**Altered inheritance of mitochondria protein 18, mitochondrial (AIM18) in Saccharomyces cerevisiae**

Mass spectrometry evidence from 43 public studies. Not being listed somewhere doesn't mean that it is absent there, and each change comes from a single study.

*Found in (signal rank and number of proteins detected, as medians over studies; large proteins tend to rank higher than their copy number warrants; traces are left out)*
cultured cells  no. 1700 of 3500 (35 studies, middle half 1400 to 2000)

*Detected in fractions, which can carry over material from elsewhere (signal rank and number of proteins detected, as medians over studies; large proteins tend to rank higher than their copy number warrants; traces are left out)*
cultured cells, mitochondria  no. 300 of 2600 (5 studies, 210 to 820)

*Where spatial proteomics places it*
mitochondrion  yeast cells

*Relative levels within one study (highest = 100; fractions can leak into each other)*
fractions of cultured cells: 3,000 g pellet 100, 1,000 g pellet 65, 6,000 g pellet 29, 12,000 g pellet 8

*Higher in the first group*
Saccharomyces cerevisiae cells | ethanol vs glucose as carbon source, wild type | 2.9x (n=4)

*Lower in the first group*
Saccharomyces cerevisiae cells | 2 h recovery vs YPE growth, wild type | 1.7x (n=3)
haploid Saccharomyces cerevisiae cells grown in SCD medium | prior heat shock vs no heat shock, 1 h glucose starvation with antimycin A | 2.3x (n=4)

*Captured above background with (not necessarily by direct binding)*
streptavidin pull-downs of biotinylated proteins from isolated mitochondria of Saccharomyces cerevisiae | intermembrane space APEX vs no APEX, wild type | quantified only in WT IMS-APEX (n=4)